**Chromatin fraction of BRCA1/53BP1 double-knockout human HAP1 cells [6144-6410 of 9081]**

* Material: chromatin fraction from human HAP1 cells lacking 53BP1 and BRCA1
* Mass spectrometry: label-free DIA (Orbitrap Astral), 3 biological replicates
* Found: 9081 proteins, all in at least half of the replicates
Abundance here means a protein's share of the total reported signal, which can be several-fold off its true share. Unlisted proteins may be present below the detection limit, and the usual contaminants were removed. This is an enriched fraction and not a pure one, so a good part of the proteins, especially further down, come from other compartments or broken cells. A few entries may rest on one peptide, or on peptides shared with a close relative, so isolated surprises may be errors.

CANT1 (Soluble calcium-activated nucleotidase 1) [Q8WVQ1]: 4.4 ppm, usual location: endoplasmic reticulum and Golgi; MELK (Maternal embryonic leucine zipper kinase) [Q14680]: 4.4 ppm, usual location: cell membrane; RANBP10 (Ran-binding protein 10) [Q6VN20]: 4.4 ppm, usual location: cytoplasm and cytosol; CD58 (Lymphocyte function-associated antigen 3) [P19256]: 4.4 ppm, usual location: cell membrane; SMYD3 (Histone-lysine N-methyltransferase SMYD3) [Q9H7B4]: 4.4 ppm, usual location: cytoplasm and nucleus; NUS1 (Dehydrodolichyl diphosphate synthase complex subunit NUS1) [Q96E22]: 4.4 ppm, usual location: endoplasmic reticulum; EIF4E3 (Eukaryotic translation initiation factor 4E type 3) [Q8N5X7]: 4.4 ppm; ZNF581 (Zinc finger protein 581) [Q9P0T4]: 4.4 ppm, usual location: nucleus; IKBKG (NF-kappa-B essential modulator) [Q9Y6K9]: 4.4 ppm, usual location: cytoplasm and nucleus; RAP2A (Ras-related protein Rap-2a) [P10114]: 4.4 ppm, usual location: midbody and cell projection; UPF3A (Regulator of nonsense transcripts 3A) [Q9H1J1]: 4.4 ppm, usual location: nucleus and cytoplasm; TAOK2 (Serine/threonine-protein kinase TAO2) [Q9UL54]: 4.4 ppm, usual location: cytoplasmic vesicle membrane and cytoplasm; HOMER2/HOMER1/HOMER3 (Homer protein homolog 2) [Q9NSB8]: 4.4 ppm, usual location: cytoplasm and cell membrane; PUS3 (tRNA pseudouridine(38/39) synthase) [Q9BZE2]: 4.4 ppm, usual location: nucleus; PROSER2 (Proline and serine-rich protein 2) [Q86WR7]: 4.4 ppm; ZMIZ1 (Zinc finger MIZ domain-containing protein 1) [Q9ULJ6]: 4.4 ppm, usual location: nucleus and nucleoplasm; APBA1 (Amyloid-beta A4 precursor protein-binding family A member 1) [Q02410]: 4.4 ppm, usual location: cytoplasm and perinuclear region; DYNC2I2 (Cytoplasmic dynein 2 intermediate chain 2) [Q96EX3]: 4.4 ppm, usual location: cytoplasm and cytoskeleton; STAM2 (Signal transducing adapter molecule 2) [O75886]: 4.4 ppm, usual location: cytoplasm and early endosome membrane; NAGLU (Alpha-N-acetylglucosaminidase) [P54802]: 4.4 ppm, usual location: lysosome; PAGR1 (PAXIP1-associated glutamate-rich protein 1) [Q9BTK6]: 4.4 ppm, usual location: nucleus; MT-CO3 (Cytochrome c oxidase subunit 3) [P00414]: 4.4 ppm, usual location: mitochondrion; MUTYH (Adenine DNA glycosylase) [Q9UIF7]: 4.4 ppm, usual location: nucleus and mitochondrion.
RICTOR (Rapamycin-insensitive companion of mTOR) [Q6R327]: 4.4 ppm, usual location: cell membrane and endoplasmic reticulum; FKRP (Ribitol 5-phosphate transferase FKRP) [Q9H9S5]: 4.4 ppm, usual location: Golgi and secreted; ALG13 (UDP-N-acetylglucosamine transferase subunit ALG13) [Q9NP73]: 4.4 ppm, usual location: endoplasmic reticulum; PIKFYVE (1-phosphatidylinositol 3-phosphate 5-kinase) [Q9Y2I7]: 4.4 ppm, usual location: endosome membrane and early endosome membrane; LGSN (Lengsin) [Q5TDP6]: 4.4 ppm; OMA1 (Metalloendopeptidase OMA1, mitochondrial) [Q96E52]: 4.4 ppm, usual location: mitochondrion; ASAP3 (Arf-GAP with SH3 domain, ANK repeat and PH domain-containing protein 3) [Q8TDY4]: 4.4 ppm, usual location: cytoplasm; DDX59 (Probable ATP-dependent RNA helicase DDX59) [Q5T1V6]: 4.4 ppm, usual location: cytoplasm and nucleus; IFT46 (Intraflagellar transport protein 46 homolog) [Q9NQC8]: 4.3 ppm, usual location: cytoplasm and cytoskeleton; NFIB (Nuclear factor 1 B-type) [O00712]: 4.3 ppm, usual location: nucleus; XYLB (Xylulose kinase) [O75191]: 4.3 ppm; POMT1 (Protein O-mannosyl-transferase 1) [Q9Y6A1]: 4.3 ppm, usual location: endoplasmic reticulum; SLC44A2 (Choline transporter-like protein 2) [Q8IWA5]: 4.3 ppm, usual location: cell membrane and mitochondrion; CHPF (Chondroitin sulfate synthase 2) [Q8IZ52]: 4.3 ppm, usual location: Golgi and cytoplasm; TSEN54 (tRNA-splicing endonuclease subunit Sen54) [Q7Z6J9]: 4.3 ppm, usual location: nucleus and nucleolus; TUBE1 (Tubulin epsilon chain) [Q9UJT0]: 4.3 ppm, usual location: cytoplasm and cytoskeleton; DDHD2 (Triacylglycerol hydrolase DDHD2) [O94830]: 4.3 ppm, usual location: cytoplasm and cytosol; CAMSAP1 (Calmodulin-regulated spectrin-associated protein 1) [Q5T5Y3]: 4.3 ppm, usual location: cytoplasm and cytoskeleton; C2orf68 (UPF0561 protein C2orf68) [Q2NKX9]: 4.3 ppm; COX7B (Cytochrome c oxidase subunit 7B, mitochondrial) [P24311]: 4.3 ppm, usual location: mitochondrion; FBXL20 (F-box/LRR-repeat protein 20) [Q96IG2]: 4.3 ppm, usual location: cytoplasm; ATG16L1 (Autophagy-related protein 16-1) [Q676U5]: 4.3 ppm, usual location: cytoplasm and preautophagosomal structure membrane; FAM133B (Protein FAM133B) [Q5BKY9]: 4.3 ppm.
BAK1 (Bcl-2 homologous antagonist/killer) [Q16611]: 4.3 ppm, usual location: mitochondrion; TENT4B (Terminal nucleotidyltransferase 4B) [Q8NDF8]: 4.3 ppm, usual location: nucleus and nucleolus; CHPF2 (Chondroitin sulfate glucuronyltransferase) [Q9P2E5]: 4.3 ppm, usual location: Golgi; PIGQ (Phosphatidylinositol N-acetylglucosaminyltransferase subunit Q) [Q9BRB3]: 4.3 ppm, usual location: membrane; HDHD2 (Haloacid dehalogenase-like hydrolase domain-containing protein 2) [Q9H0R4]: 4.3 ppm; ZNF516 (Zinc finger protein 516) [Q92618]: 4.3 ppm, usual location: nucleus; TTYH2 (Protein tweety homolog 2) [Q9BSA4]: 4.3 ppm, usual location: cell membrane; C6orf47 (Uncharacterized protein C6orf47) [O95873]: 4.3 ppm; B4GALT3 (Beta-1,4-galactosyltransferase 3) [O60512]: 4.3 ppm, usual location: Golgi; CABLES2 (CDK5 and ABL1 enzyme substrate 2) [Q9BTV7]: 4.3 ppm; NEU1 (Sialidase-1) [Q99519]: 4.3 ppm, usual location: lysosome and cell membrane; TMEM51 (Transmembrane protein 51) [Q9NW97]: 4.3 ppm, usual location: membrane; ZFAND5 (AN1-type zinc finger protein 5) [O76080]: 4.3 ppm, usual location: cytoplasm; MANEA (Glycoprotein endo-alpha-1,2-mannosidase) [Q5SRI9]: 4.3 ppm, usual location: Golgi; ZFYVE27 (Protrudin) [Q5T4F4]: 4.3 ppm, usual location: recycling endosome membrane and endoplasmic reticulum; ITGA3 (Integrin alpha-3) [P26006]: 4.3 ppm, usual location: cell membrane and cell projection; GEMIN8 (Gem-associated protein 8) [Q9NWZ8]: 4.3 ppm, usual location: nucleus and gem; SLITRK2 (SLIT and NTRK-like protein 2) [Q9H156]: 4.3 ppm, usual location: membrane and cell membrane; GRB10 (Growth factor receptor-bound protein 10) [Q13322]: 4.3 ppm, usual location: cytoplasm; UTP23 (rRNA-processing protein UTP23 homolog) [Q9BRU9]: 4.3 ppm, usual location: nucleus and nucleolus; KMT2B (Histone-lysine N-methyltransferase 2B) [Q9UMN6]: 4.3 ppm, usual location: nucleus; CCDC93 (Coiled-coil domain-containing protein 93) [Q567U6]: 4.2 ppm, usual location: early endosome; POLL (DNA polymerase lambda) [Q9UGP5]: 4.2 ppm, usual location: nucleus and chromosome.
APOE (Apolipoprotein E) [P02649]: 4.2 ppm, usual location: secreted and extracellular space; COG3 (Conserved oligomeric Golgi complex subunit 3) [Q96JB2]: 4.2 ppm, usual location: Golgi; PI15 (Peptidase inhibitor 15) [O43692]: 4.2 ppm, usual location: secreted; CENPW (Centromere protein W) [Q5EE01]: 4.2 ppm, usual location: nucleus and chromosome; SNX15 (Sorting nexin-15) [Q9NRS6]: 4.2 ppm, usual location: cytoplasm and membrane; AFTPH (Aftiphilin) [Q6ULP2]: 4.2 ppm, usual location: cytoplasm and perinuclear region; LENG8 (Leukocyte receptor cluster member 8) [Q96PV6]: 4.2 ppm; RNASEH1 (Ribonuclease H1) [O60930]: 4.2 ppm, usual location: cytoplasm; BTBD2/BTBD1 (BTB/POZ domain-containing protein 2) [Q9BX70]: 4.2 ppm, usual location: cytoplasm; TBC1D31 (TBC1 domain family member 31) [Q96DN5]: 4.2 ppm, usual location: cytoplasm and cytoskeleton; PICK1 (PRKCA-binding protein) [Q9NRD5]: 4.2 ppm, usual location: cytoplasm and perinuclear region; GABPB1 (GA-binding protein subunit beta-1) [Q06547]: 4.2 ppm, usual location: nucleus; LHX1/LHX5 (LIM/homeobox protein Lhx1) [P48742]: 4.2 ppm, usual location: nucleus; NDUFA3 (NADH dehydrogenase [ubiquinone] 1 alpha subcomplex subunit 3) [O95167]: 4.2 ppm, usual location: mitochondrion; ZNF688 (Zinc finger protein 688) [P0C7X2]: 4.2 ppm, usual location: nucleus; CERT1 (Ceramide transfer protein) [Q9Y5P4]: 4.2 ppm, usual location: cytoplasm and Golgi; CDR2 (Cerebellar degeneration-related protein 2) [Q01850]: 4.2 ppm; GLUL (Glutamine synthetase) [P15104]: 4.2 ppm, usual location: cytoplasm and cytosol; VPS37B (Vacuolar protein sorting-associated protein 37B) [Q9H9H4]: 4.2 ppm, usual location: late endosome membrane; ZBTB34 (Zinc finger and BTB domain-containing protein 34) [Q8NCN2]: 4.2 ppm, usual location: nucleus; PRICKLE3 (Prickle planar cell polarity protein 3) [O43900]: 4.2 ppm, usual location: cytoplasm and cell membrane; MTCL1 (Microtubule cross-linking factor 1) [Q9Y4B5]: 4.2 ppm, usual location: lateral cell membrane and apical cell membrane; POLR3H (DNA-directed RNA polymerase III subunit RPC8) [Q9Y535]: 4.2 ppm, usual location: nucleus.
TRAFD1 (TRAF-type zinc finger domain-containing protein 1) [O14545]: 4.2 ppm; PRR11 (Proline-rich protein 11) [Q96HE9]: 4.2 ppm, usual location: cytoplasm and nucleus; CCP110 (Centriolar coiled-coil protein of 110 kDa) [O43303]: 4.2 ppm, usual location: cytoplasm and cytoskeleton; WDR59 (GATOR2 complex protein WDR59) [Q6PJI9]: 4.2 ppm, usual location: lysosome; SNX24 (Sorting nexin-24) [Q9Y343]: 4.2 ppm, usual location: cytoplasmic vesicle membrane; RTL8C (Retrotransposon Gag-like protein 8C) [A6ZKI3]: 4.2 ppm; MRC2 (C-type mannose receptor 2) [Q9UBG0]: 4.2 ppm, usual location: membrane; R3HDM1 (R3H domain-containing protein 1) [Q15032]: 4.2 ppm; NOL4/NOL4L (Nucleolar protein 4) [O94818]: 4.2 ppm, usual location: nucleus and nucleolus; PLSCR3 (Phospholipid scramblase 3) [Q9NRY6]: 4.2 ppm, usual location: mitochondrion and nucleus; GPATCH11 (G patch domain-containing protein 11) [Q8N954]: 4.2 ppm, usual location: chromosome and centromere; ADCY6 (Adenylate cyclase type 6) [O43306]: 4.2 ppm, usual location: cell membrane and cell projection; NAA35 (N-alpha-acetyltransferase 35, NatC auxiliary subunit) [Q5VZE5]: 4.2 ppm, usual location: cytoplasm; TRAM2 (Translocating chain-associated membrane protein 2) [Q15035]: 4.2 ppm, usual location: membrane; HACD1 (Very-long-chain (3R)-3-hydroxyacyl-CoA dehydratase 1) [B0YJ81]: 4.2 ppm, usual location: endoplasmic reticulum; ERCC5 (DNA excision repair protein ERCC-5) [P28715]: 4.1 ppm, usual location: nucleus and chromosome; LXN (Latexin) [Q9BS40]: 4.1 ppm, usual location: cytoplasm; IRAK1 (Interleukin-1 receptor-associated kinase 1) [P51617]: 4.1 ppm, usual location: cytoplasm and nucleus; UBR2 (E3 ubiquitin-protein ligase UBR2) [Q8IWV8]: 4.1 ppm, usual location: nucleus and chromosome; TAF6L (TAF6-like RNA polymerase II p300/CBP-associated factor-associated factor 65 kDa subunit 6L) [Q9Y6J9]: 4.1 ppm, usual location: nucleus; DENND11 (DENN domain-containing protein 11) [A4D1U4]: 4.1 ppm; CTSF (Cathepsin F) [Q9UBX1]: 4.1 ppm, usual location: lysosome; SH3D19 (SH3 domain-containing protein 19) [Q5HYK7]: 4.1 ppm, usual location: cytoplasm and nucleus.
TCF12 (Transcription factor 12) [Q99081]: 4.1 ppm, usual location: nucleus; BRPF3/BRPF1 (Bromodomain and PHD finger-containing protein 3) [Q9ULD4]: 4.1 ppm, usual location: nucleus; FBLN1 (Fibulin-1) [P23142]: 4.1 ppm, usual location: secreted and extracellular space; MIEF2 (Mitochondrial dynamics protein MID49) [Q96C03]: 4.1 ppm, usual location: mitochondrion; TADA1 (Transcriptional adapter 1) [Q96BN2]: 4.1 ppm, usual location: nucleus; RAP1GAP (Rap1 GTPase-activating protein 1) [P47736]: 4.1 ppm, usual location: Golgi; MTG2 (Mitochondrial ribosome-associated GTPase 2) [Q9H4K7]: 4.1 ppm, usual location: mitochondrion; ODF2 (Outer dense fiber protein 2) [Q5BJF6]: 4.1 ppm, usual location: cytoplasm and cytoskeleton; CSNK1G3 (Casein kinase I isoform gamma-3) [Q9Y6M4]: 4.1 ppm, usual location: cytoplasm; EXOC6 (Exocyst complex component 6) [Q8TAG9]: 4.1 ppm, usual location: cytoplasm and perinuclear region; ZBTB10 (Zinc finger and BTB domain-containing protein 10) [Q96DT7]: 4.1 ppm, usual location: nucleus; CCNL2 (Cyclin-L2) [Q96S94]: 4.1 ppm, usual location: nucleus and nucleoplasm; RBIS (Ribosomal biogenesis factor) [Q8N0T1]: 4.1 ppm, usual location: nucleus and nucleolus; APOL2 (Apolipoprotein L2) [Q9BQE5]: 4.1 ppm, usual location: cytoplasm; TEX30 (Testis-expressed protein 30) [Q5JUR7]: 4.1 ppm; DCAF4 (DDB1- and CUL4-associated factor 4) [Q8WV16]: 4.1 ppm; RABL2B/RABL2A (Rab-like protein 2B) [Q9UNT1]: 4.1 ppm, usual location: cytoplasm and cytoskeleton; PPP1R21 (Protein phosphatase 1 regulatory subunit 21) [Q6ZMI0]: 4.1 ppm, usual location: early endosome; ATXN3 (Ataxin-3) [P54252]: 4.1 ppm, usual location: nucleus and lysosome; ANKRD50 (Ankyrin repeat domain-containing protein 50) [Q9ULJ7]: 4.1 ppm, usual location: endosome; INO80C (INO80 complex subunit C) [Q6PI98]: 4.1 ppm, usual location: nucleus; ENTPD6 (Ectonucleoside triphosphate diphosphohydrolase 6) [O75354]: 4.1 ppm, usual location: Golgi and secreted; ZNF22 (Zinc finger protein 22) [P17026]: 4.1 ppm, usual location: nucleus.
DCTN3 (Dynactin subunit 3) [O75935]: 4.1 ppm, usual location: cytoplasm and cytoskeleton; IMPA2 (Inositol monophosphatase 2) [O14732]: 4.1 ppm, usual location: cytoplasm; GCC1 (GRIP and coiled-coil domain-containing protein 1) [Q96CN9]: 4.1 ppm, usual location: cytoplasm and Golgi; VLDLR (Very low-density lipoprotein receptor) [P98155]: 4.1 ppm, usual location: cell membrane and membrane; CDC26 (Anaphase-promoting complex subunit CDC26) [Q8NHZ8]: 4.1 ppm, usual location: nucleus; FOCAD (Focadhesin) [Q5VW36]: 4.1 ppm, usual location: cell junction and focal adhesion; NUB1 (NEDD8 ultimate buster 1) [Q9Y5A7]: 4.1 ppm, usual location: nucleus; CCDC174 (Coiled-coil domain-containing protein 174) [Q6PII3]: 4 ppm, usual location: nucleus; MCF2L (Guanine nucleotide exchange factor DBS) [O15068]: 4 ppm, usual location: cytoplasm and cell membrane; PORCN (Protein-serine O-palmitoleoyltransferase porcupine) [Q9H237]: 4 ppm, usual location: endoplasmic reticulum; CYTH1/CYTH2/CYTH3 (Cytohesin-1) [Q15438]: 4 ppm, usual location: cell membrane and cytoplasm; FLCN (Folliculin) [Q8NFG4]: 4 ppm, usual location: lysosome and cytoplasm; CAMK1D/CAMK1 (Calcium/calmodulin-dependent protein kinase type 1D) [Q8IU85]: 4 ppm, usual location: cytoplasm and nucleus; PLXND1 (Plexin-D1) [Q9Y4D7]: 4 ppm, usual location: cell membrane and cell projection; ZBTB39 (Zinc finger and BTB domain-containing protein 39) [O15060]: 4 ppm, usual location: nucleus; MVB12B (Multivesicular body subunit 12B) [Q9H7P6]: 4 ppm, usual location: endosome and late endosome membrane; CDC25C (M-phase inducer phosphatase 3) [P30307]: 4 ppm, usual location: nucleus; PDE8A (High affinity cAMP-specific and IBMX-insensitive 3',5'-cyclic phosphodiesterase 8A) [O60658]: 4 ppm; DENND4C (DENN domain-containing protein 4C) [Q5VZ89]: 4 ppm, usual location: cytoplasmic vesicle membrane and cell membrane; MLLT3 (Protein AF-9) [P42568]: 4 ppm, usual location: nucleus and chromosome; TRAF5 (TNF receptor-associated factor 5) [O00463]: 4 ppm, usual location: cytoplasm and cytosol; ABRAXAS2 (BRISC complex subunit Abraxas 2) [Q15018]: 4 ppm, usual location: cytoplasm and nucleus; GPRC5C (G-protein coupled receptor family C group 5 member C) [Q9NQ84]: 4 ppm, usual location: cell membrane and cytoplasmic vesicle membrane.
PRPF18 (Pre-mRNA-splicing factor 18) [Q99633]: 4 ppm, usual location: nucleus; PNPLA2 (Patatin-like phospholipase domain-containing protein 2) [Q96AD5]: 4 ppm, usual location: lipid droplet and cell membrane; DCAF16 (DDB1- and CUL4-associated factor 16) [Q9NXF7]: 4 ppm, usual location: nucleus; KDM3A (Lysine-specific demethylase 3A) [Q9Y4C1]: 4 ppm, usual location: cytoplasm and nucleus; DAP (Death-associated protein 1) [P51397]: 4 ppm; ZRSR2/ZRSR2P1 (U2 small nuclear ribonucleoprotein auxiliary factor 35 kDa subunit-related protein 2) [Q15696]: 4 ppm, usual location: nucleus; APPBP2 (Amyloid protein-binding protein 2) [Q92624]: 4 ppm, usual location: nucleus and cytoplasm; PHYH (Phytanoyl-CoA dioxygenase, peroxisomal) [O14832]: 4 ppm, usual location: peroxisome; PRXL2A (Peroxiredoxin-like 2A) [Q9BRX8]: 4 ppm, usual location: cytoplasm and secreted; NOM1 (Nucleolar MIF4G domain-containing protein 1) [Q5C9Z4]: 4 ppm, usual location: nucleus and nucleolus; SNAP47 (Synaptosomal-associated protein 47) [Q5SQN1]: 4 ppm, usual location: endomembrane system and cytoplasm; LRIG2/LRIG3 (Leucine-rich repeats and immunoglobulin-like domains protein 2) [O94898]: 4 ppm, usual location: cell membrane and cytoplasm; PTEN (Phosphatidylinositol 3,4,5-trisphosphate 3-phosphatase and dual-specificity protein phosphatase PTEN) [P60484]: 4 ppm, usual location: cytoplasm and nucleus; PTTG1/PTTG2 (Securin) [O95997]: 4 ppm, usual location: cytoplasm and nucleus; SEPSECS (O-phosphoseryl-tRNA(Sec) selenium transferase) [Q9HD40]: 4 ppm, usual location: cytoplasm; FHOD1 (FH1/FH2 domain-containing protein 1) [Q9Y613]: 4 ppm, usual location: cytoplasm and cytoskeleton; RRM2B (Ribonucleoside-diphosphate reductase subunit M2 B) [Q7LG56]: 4 ppm, usual location: cytoplasm and nucleus; ANKRD40 (Ankyrin repeat domain-containing protein 40) [Q6AI12]: 4 ppm; SLC18B1 (MFS-type transporter SLC18B1) [Q6NT16]: 4 ppm, usual location: cytoplasmic vesicle and secretory vesicle membrane; NFX1 (Transcriptional repressor NF-X1) [Q12986]: 4 ppm, usual location: nucleus; WNK2 (Serine/threonine-protein kinase WNK2) [Q9Y3S1]: 4 ppm, usual location: cytoplasm and cell membrane; PLEKHF1 (Pleckstrin homology domain-containing family F member 1) [Q96S99]: 3.9 ppm, usual location: nucleus and cytoplasm; PAX6 (Paired box protein Pax-6) [P26367]: 3.9 ppm, usual location: nucleus.
MAGI3 (Membrane-associated guanylate kinase, WW and PDZ domain-containing protein 3) [Q5TCQ9]: 3.9 ppm, usual location: cell membrane and cell junction; FAT1 (Protocadherin Fat 1) [Q14517]: 3.9 ppm, usual location: cell membrane and nucleus; TMEM185A/TMEM185B (Transmembrane protein 185A) [Q8NFB2]: 3.9 ppm, usual location: cell projection and dendrite; PPCDC (Phosphopantothenoylcysteine decarboxylase) [Q96CD2]: 3.9 ppm; WDR54 (WD repeat-containing protein 54) [Q9H977]: 3.9 ppm, usual location: vesicle and cytoplasm; COMTD1 (Catechol O-methyltransferase domain-containing protein 1) [Q86VU5]: 3.9 ppm, usual location: membrane; COG1 (Conserved oligomeric Golgi complex subunit 1) [Q8WTW3]: 3.9 ppm, usual location: Golgi; TRAF3 (TNF receptor-associated factor 3) [Q13114]: 3.9 ppm, usual location: cytoplasm and endosome; LRP8 (Low-density lipoprotein receptor-related protein 8) [Q14114]: 3.9 ppm, usual location: cell membrane and secreted; TMEM263 (Transmembrane protein 263) [Q8WUH6]: 3.9 ppm, usual location: membrane; TYSND1 (Peroxisomal leader peptide-processing protease) [Q2T9J0]: 3.9 ppm, usual location: peroxisome; PARP9 (Protein mono-ADP-ribosyltransferase PARP9) [Q8IXQ6]: 3.9 ppm, usual location: cytoplasm and cytosol; TAF11 (Transcription initiation factor TFIID subunit 11) [Q15544]: 3.9 ppm, usual location: nucleus; REPIN1 (DNA-binding protein REPIN1) [Q9BWE0]: 3.9 ppm, usual location: nucleus and cytoplasm; R3HCC1 (R3H and coiled-coil domain-containing protein 1) [Q9Y3T6]: 3.9 ppm; PRKX (cAMP-dependent protein kinase catalytic subunit PRKX) [P51817]: 3.9 ppm, usual location: cytoplasm and nucleus; ADCY7 (Adenylate cyclase type 7) [P51828]: 3.9 ppm, usual location: membrane; PTAR1 (Protein prenyltransferase alpha subunit repeat-containing protein 1) [Q7Z6K3]: 3.9 ppm; DHX32 (Putative pre-mRNA-splicing factor ATP-dependent RNA helicase DHX32) [Q7L7V1]: 3.9 ppm, usual location: nucleus and mitochondrion; FHL3 (Four and a half LIM domains protein 3) [Q13643]: 3.9 ppm, usual location: nucleus and cytoplasm; PLEKHO2 (Pleckstrin homology domain-containing family O member 2) [Q8TD55]: 3.9 ppm; AP1G2 (AP-1 complex subunit gamma-like 2) [O75843]: 3.9 ppm, usual location: Golgi and cytoplasmic vesicle membrane; TK2 (Thymidine kinase 2, mitochondrial) [O00142]: 3.9 ppm, usual location: mitochondrion.
KATNB1 (Katanin p80 WD40 repeat-containing subunit B1) [Q9BVA0]: 3.9 ppm, usual location: cytoplasm and cytoskeleton; TPPP3 (Tubulin polymerization-promoting protein family member 3) [Q9BW30]: 3.9 ppm, usual location: cytoplasm and cytoskeleton; ULK3 (Serine/threonine-protein kinase ULK3) [Q6PHR2]: 3.9 ppm, usual location: cytoplasm; AP1S3 (AP-1 complex subunit sigma-3) [Q96PC3]: 3.9 ppm, usual location: Golgi and cytoplasmic vesicle membrane; WIPF2 (WAS/WASL-interacting protein family member 2) [Q8TF74]: 3.9 ppm, usual location: cytoplasm and cytoskeleton; SLC27A3 (Long-chain fatty acid transport protein 3) [Q5K4L6]: 3.9 ppm, usual location: mitochondrion; NT5C3B (7-methylguanosine phosphate-specific 5'-nucleotidase) [Q969T7]: 3.9 ppm, usual location: cytoplasm; ARFGEF2 (Brefeldin A-inhibited guanine nucleotide-exchange protein 2) [Q9Y6D5]: 3.9 ppm, usual location: cytoplasm and membrane; IFT56 (Intraflagellar transport protein 56) [A0AVF1]: 3.9 ppm, usual location: cell projection and cilium; PDE3B (cGMP-inhibited 3',5'-cyclic phosphodiesterase 3B) [Q13370]: 3.9 ppm, usual location: membrane; ZNF536 (Zinc finger protein 536) [O15090]: 3.9 ppm, usual location: nucleus; PIK3R2 (Phosphatidylinositol 3-kinase regulatory subunit beta) [O00459]: 3.9 ppm; SGCD (Delta-sarcoglycan) [Q92629]: 3.9 ppm, usual location: cell membrane and sarcolemma; PABIR2 (PABIR family member 2) [Q7Z309]: 3.9 ppm; GLCCI1 (Glucocorticoid-induced transcript 1 protein) [Q86VQ1]: 3.9 ppm; EXOC8 (Exocyst complex component 8) [Q8IYI6]: 3.9 ppm, usual location: cytoplasm and perinuclear region; JAM2 (Junctional adhesion molecule B) [P57087]: 3.8 ppm, usual location: cell membrane and cell junction; AZGP1 (Zinc-alpha-2-glycoprotein) [P25311]: 3.8 ppm, usual location: secreted; PCGF1 (Polycomb group RING finger protein 1) [Q9BSM1]: 3.8 ppm, usual location: nucleus; RAPGEF2 (Rap guanine nucleotide exchange factor 2) [Q9Y4G8]: 3.8 ppm, usual location: cytoplasm and perinuclear region; PIAS2/PIAS3 (E3 SUMO-protein ligase PIAS2) [O75928]: 3.8 ppm, usual location: nucleus and pml body; AP3S2 (AP-3 complex subunit sigma-2) [P59780]: 3.8 ppm, usual location: Golgi and cytoplasmic vesicle membrane; CEBPZOS (Protein CEBPZOS) [A8MTT3]: 3.8 ppm, usual location: mitochondrion.
KIF3B/KIF3C (Kinesin-like protein KIF3B) [O15066]: 3.8 ppm, usual location: cytoplasm and cytoskeleton; TTC33 (Tetratricopeptide repeat protein 33) [Q6PID6]: 3.8 ppm; SLC66A2 (Solute carrier family 66 member 2) [Q8N2U9]: 3.8 ppm, usual location: membrane; PLEKHH3 (Pleckstrin homology domain-containing family H member 3) [Q7Z736]: 3.8 ppm; SH3RF1 (E3 ubiquitin-protein ligase SH3RF1) [Q7Z6J0]: 3.8 ppm, usual location: cytoplasm and perinuclear region; PPP3CC (Serine/threonine-protein phosphatase 2B catalytic subunit gamma isoform) [P48454]: 3.8 ppm, usual location: mitochondrion; CNST (Consortin) [Q6PJW8]: 3.8 ppm, usual location: cell membrane and Golgi; SDK1 (Protein sidekick-1) [Q7Z5N4]: 3.8 ppm, usual location: cell membrane and synapse; AMMECR1L (AMMECR1-like protein) [Q6DCA0]: 3.8 ppm; NRDE2 (Nuclear exosome regulator NRDE2) [Q9H7Z3]: 3.8 ppm, usual location: nucleus and nucleolus; WIPI2 (WD repeat domain phosphoinositide-interacting protein 2) [Q9Y4P8]: 3.8 ppm, usual location: preautophagosomal structure membrane; SLC9A7 (Sodium/hydrogen exchanger 7) [Q96T83]: 3.8 ppm, usual location: Golgi and recycling endosome membrane; KIF18B/KIF18A (Kinesin-like protein KIF18B) [Q86Y91]: 3.8 ppm, usual location: nucleus and cytoplasm; HSPBAP1 (HSPB1-associated protein 1) [Q96EW2]: 3.8 ppm, usual location: cytoplasm; FAM120B (Constitutive coactivator of peroxisome proliferator-activated receptor gamma) [Q96EK7]: 3.8 ppm, usual location: nucleus; RLIG1 (RNA ligase 1) [Q8N999]: 3.8 ppm; KIF3A (Kinesin-like protein KIF3A) [Q9Y496]: 3.8 ppm, usual location: cytoplasm and cytoskeleton; KLC4 (Kinesin light chain 4) [Q9NSK0]: 3.8 ppm, usual location: cytoplasm and cytoskeleton; CENPP (Centromere protein P) [Q6IPU0]: 3.8 ppm, usual location: nucleus and chromosome; KLHL22 (Kelch-like protein 22) [Q53GT1]: 3.8 ppm, usual location: cytoplasm and cytosol; IFNGR1 (Interferon gamma receptor 1) [P15260]: 3.8 ppm, usual location: cell membrane; ERCC4 (DNA repair endonuclease XPF) [Q92889]: 3.8 ppm, usual location: nucleus and chromosome; FAM171A1/FAM171A2 (Protein FAM171A1) [Q5VUB5]: 3.8 ppm, usual location: cell membrane.
SKIL (Ski-like protein) [P12757]: 3.8 ppm; PKD2 (Polycystin-2) [Q13563]: 3.8 ppm, usual location: cell projection and cilium membrane; DCAF6 (DDB1- and CUL4-associated factor 6) [Q58WW2]: 3.8 ppm, usual location: nucleus; IQGAP3 (Ras GTPase-activating-like protein IQGAP3) [Q86VI3]: 3.8 ppm; RPUSD4 (Pseudouridylate synthase RPUSD4, mitochondrial) [Q96CM3]: 3.8 ppm, usual location: mitochondrion and nucleus; STK32C (Serine/threonine-protein kinase 32C) [Q86UX6]: 3.8 ppm; SRXN1 (Sulfiredoxin-1) [Q9BYN0]: 3.8 ppm, usual location: cytoplasm; HPS3 (BLOC-2 complex member HPS3) [Q969F9]: 3.8 ppm, usual location: cytoplasm and cytosol; ZFHX4 (Zinc finger homeobox protein 4) [Q86UP3]: 3.7 ppm, usual location: nucleus; WEE1 (Wee1-like protein kinase) [P30291]: 3.7 ppm, usual location: nucleus; SMAD1 (Mothers against decapentaplegic homolog 1) [Q15797]: 3.7 ppm, usual location: cytoplasm and nucleus; MARF1 (Meiosis regulator and mRNA stability factor 1) [Q9Y4F3]: 3.7 ppm, usual location: peroxisome; ARHGAP10 (Rho GTPase-activating protein 10) [A1A4S6]: 3.7 ppm, usual location: cytoplasm and perinuclear region; PSD3 (PH and SEC7 domain-containing protein 3) [Q9NYI0]: 3.7 ppm, usual location: cell membrane and cell projection.